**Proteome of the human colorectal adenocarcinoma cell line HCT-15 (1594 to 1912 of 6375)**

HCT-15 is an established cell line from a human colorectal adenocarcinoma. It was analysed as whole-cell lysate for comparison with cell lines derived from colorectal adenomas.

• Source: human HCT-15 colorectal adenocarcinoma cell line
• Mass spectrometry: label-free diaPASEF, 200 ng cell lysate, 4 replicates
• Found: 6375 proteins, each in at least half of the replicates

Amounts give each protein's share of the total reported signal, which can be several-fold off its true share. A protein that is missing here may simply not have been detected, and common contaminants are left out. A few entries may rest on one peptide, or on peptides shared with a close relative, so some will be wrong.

ACADM: 91 ppm; SREK1: 91 ppm; FOXK2: 91 ppm; BSDC1: 91 ppm; COPZ1: 91 ppm; HINT3: 91 ppm; RALA: 91 ppm; PNKD: 91 ppm; CD151: 91 ppm.
CD81: 90 ppm; GPS2: 90 ppm; SMIM27: 90 ppm, found in 3 of 4; CDCA3: 90 ppm; GNB1: 90 ppm; AHSA1: 90 ppm; RNASEH2C: 90 ppm; EPB41L2: 90 ppm; MALSU1: 90 ppm.
POLE4: 89 ppm; IMUP: 89 ppm; BRD10: 89 ppm; PMM2: 89 ppm; ITGB5: 89 ppm; NFKBIB: 89 ppm; NUP98: 89 ppm; NDUFB4: 89 ppm; MED6: 89 ppm.
FNTA: 89 ppm; SLC44A2: 89 ppm; BLOC1S4: 89 ppm; DNAJB12: 88 ppm; PPIG: 88 ppm; CLU: 88 ppm; INIP: 88 ppm; RNF141: 88 ppm; UACA: 88 ppm.
MARCKS: 88 ppm; TRAFD1: 88 ppm; SEZ6L2: 88 ppm; PPME1: 88 ppm; PLXNB2: 88 ppm; IGF2R: 88 ppm; GABPB1: 88 ppm; DNPH1: 87 ppm; EMC10: 87 ppm.
RUFY1: 87 ppm; SSB: 87 ppm; ZRANB2: 87 ppm; ADAT2: 87 ppm; TSR2: 87 ppm; JUNB: 87 ppm; ITGB4: 87 ppm; ERP44: 87 ppm; RRAS: 87 ppm.
ZC3H4: 87 ppm; CTSL: 87 ppm; COPS6: 87 ppm; GARS1: 87 ppm; DTYMK: 87 ppm; BLOC1S1: 87 ppm; TANK: 86 ppm; NCAPH: 86 ppm; NAAA: 86 ppm.
HMGN5: 86 ppm; B2M: 86 ppm; PMS1: 86 ppm; SCO1: 86 ppm; SERPINH1: 86 ppm; UQCC4: 86 ppm; CNBP: 86 ppm; CD2AP: 85 ppm; ULBP2: 85 ppm.
NDRG3: 85 ppm; F3: 85 ppm; ABHD14B: 85 ppm; POLR2E: 85 ppm; FXR1: 85 ppm; CENPX: 85 ppm; KLC4: 85 ppm; BANP: 85 ppm; PPDPF: 85 ppm.
DNAJC7: 85 ppm; BLOC1S2: 85 ppm; SRP14: 85 ppm; MEA1: 85 ppm; OCIAD2: 84 ppm; TYMS: 84 ppm; MRTFB: 84 ppm; SNX1: 84 ppm; SIRPA: 84 ppm.
PRPF6: 84 ppm; PYM1: 84 ppm; VPS25: 84 ppm; NSDHL: 84 ppm; ICAM1: 84 ppm; SF3A2: 84 ppm; ADA: 83 ppm; DNAJB11: 83 ppm; TLE5: 83 ppm.
NMT1: 83 ppm; EPN2: 83 ppm; ADAM15: 83 ppm; RBPMS2: 83 ppm; MMP15: 82 ppm; CDK11B: 82 ppm; NQO2: 82 ppm; ZC3H15: 82 ppm; PDHB: 82 ppm.
GYG1: 82 ppm; EIF3I: 82 ppm; HMG20A: 82 ppm; NR2C2AP: 82 ppm; IRF2BP1: 82 ppm; TMED9: 82 ppm; FAM168A: 81 ppm; ATP1B1: 81 ppm; GEMIN7: 81 ppm.
MIS12: 81 ppm; PGP: 81 ppm; TRA2B: 81 ppm; LAMB1: 81 ppm; ACADSB: 80 ppm; CD46: 80 ppm; PIH1D1: 80 ppm; BIRC5: 80 ppm; PIP4P1: 80 ppm.
TRIM72: 80 ppm; TMX1: 80 ppm; FSCN1: 80 ppm; DDX39A: 80 ppm; UROD: 80 ppm; APP: 80 ppm; BRD8: 79 ppm; HOMER1: 79 ppm; PSMF1: 79 ppm.
PPP1CA: 79 ppm; SYNJ2BP: 79 ppm; MDC1: 79 ppm; PHB2: 79 ppm; ASNS: 79 ppm; CRCP: 79 ppm; MCEE: 79 ppm; TARS1: 79 ppm; GADD45GIP1: 79 ppm.
DBNDD1: 78 ppm; OLA1: 78 ppm; CAVIN3: 78 ppm; IQGAP1: 78 ppm; SCAMP3: 78 ppm; GGCT: 78 ppm; PPP1R12C: 78 ppm; DDRGK1: 78 ppm; HOOK1: 78 ppm.
OR4L1: 78 ppm; FUT11: 77 ppm; DDX3X: 77 ppm; PUF60: 77 ppm; LGMN: 77 ppm; DECR1: 77 ppm; COMMD5: 77 ppm; RBMX: 77 ppm; CMBL: 77 ppm.
GDI2: 77 ppm; SPDL1: 76 ppm; NSRP1: 76 ppm; DPP3: 76 ppm; LIMD1: 76 ppm; NGRN: 76 ppm; HSPB8: 76 ppm; ATIC: 76 ppm; PDLIM2: 76 ppm.
PRCC: 76 ppm; COMMD10: 76 ppm; HNRNPR: 75 ppm; PITHD1: 75 ppm; GALE: 75 ppm; SS18L2: 75 ppm; TJAP1: 75 ppm; NAA20: 75 ppm; ANKRD10: 75 ppm.
AIFM1: 75 ppm; CD63: 74 ppm; SHFL: 74 ppm; RPL38: 74 ppm; MDP1: 74 ppm; ITGAV: 74 ppm; CEBPB: 74 ppm; IDH1: 74 ppm; UBL5: 74 ppm.
SMPDL3B: 74 ppm; CCAR1: 74 ppm; DPEP1: 74 ppm; PRKRA: 74 ppm; PRRC2A: 74 ppm; MSN: 73 ppm; FDX2: 73 ppm; C11orf68: 73 ppm; SDC4: 73 ppm.
NFATC2IP: 73 ppm; CTNNBIP1: 73 ppm; DSN1: 73 ppm; RPL32: 73 ppm; AARS1: 73 ppm; GTF2E1: 73 ppm; CENPF: 73 ppm; IFITM3: 72 ppm; KIAA0319L: 72 ppm.
TNRC6B: 72 ppm; SPR: 72 ppm; CAV2: 72 ppm; RNF220: 72 ppm; DHX9: 72 ppm; AFTPH: 72 ppm; DENR: 71 ppm; C1orf198: 71 ppm; PLCH1: 71 ppm.
DNAJA3: 71 ppm; RAB14: 71 ppm; ARF3/ARF1: 71 ppm; STRAP: 71 ppm; SELENOF: 71 ppm; CTSZ: 71 ppm; APIP: 71 ppm; ESS2: 71 ppm; CDC34: 71 ppm.
SUPT7L: 70 ppm; PCYT1A: 70 ppm; DLD: 70 ppm; MSRB3: 70 ppm; ADAM17: 70 ppm; VPS37B: 70 ppm; RSU1: 70 ppm; P4HTM: 70 ppm; CTU2: 69 ppm.
NECTIN3: 69 ppm; TLN1: 69 ppm; AMD1: 69 ppm; GPRIN1: 69 ppm; PABIR2: 69 ppm; CDC123: 69 ppm; CCDC32: 69 ppm; CAT: 69 ppm; FAS: 69 ppm.
VGLL4: 69 ppm; DDOST: 69 ppm; CIZ1: 69 ppm; CD55: 69 ppm; ITGA2: 69 ppm; PSMC1: 69 ppm; POGLUT3: 69 ppm; CDK12: 69 ppm; ACOT7: 69 ppm.
ZFP36L2: 69 ppm; FH: 69 ppm; DIDO1: 69 ppm; MSLN: 69 ppm; HARS1: 69 ppm; KIAA1191: 68 ppm; ATG5: 68 ppm; SPATA33: 68 ppm; AGA: 68 ppm.
IGF2BP3: 68 ppm; GPR107: 68 ppm; ADAM10: 68 ppm; ECSIT: 68 ppm; HIKESHI: 68 ppm; NARS1: 68 ppm; FKBP5: 68 ppm; POLR1C: 68 ppm; NAF1: 67 ppm.
DDX21: 67 ppm; MBIP: 67 ppm; EBNA1BP2: 67 ppm; HMMR: 67 ppm; CUEDC1: 67 ppm; KCT2: 67 ppm; RPL22: 67 ppm; IDE: 67 ppm; KDF1: 67 ppm.
NACC1: 67 ppm; PSMA3: 67 ppm; SIKE1: 67 ppm; FAT1: 67 ppm; TIAL1: 67 ppm; LRRIQ3: 67 ppm; NAA50: 67 ppm; CDKN1A: 67 ppm; MESD: 66 ppm.
ANXA4: 66 ppm; SF3B1: 66 ppm; CFAP36: 66 ppm; SMAP2: 66 ppm; TOMM70: 66 ppm; PUM2: 66 ppm; TGIF1: 66 ppm; MPHOSPH6: 66 ppm; CRB3: 66 ppm.
ACTBL2: 66 ppm; PET100: 65 ppm; RPRD2: 65 ppm; UBE2B: 65 ppm; FASN: 65 ppm; PSMB6: 65 ppm; PCDH1: 65 ppm; PPP1CB: 65 ppm; PAFAH1B1: 65 ppm.
SLC16A3: 65 ppm; ESD: 65 ppm; EIF4A1: 65 ppm; CWC27: 65 ppm; FAAP20: 65 ppm; METTL3: 65 ppm; CREG1: 65 ppm; HP1BP3: 65 ppm; EPCAM: 65 ppm.
ACBD5: 65 ppm; DUSP3: 65 ppm; SON: 65 ppm; ZNF830: 65 ppm.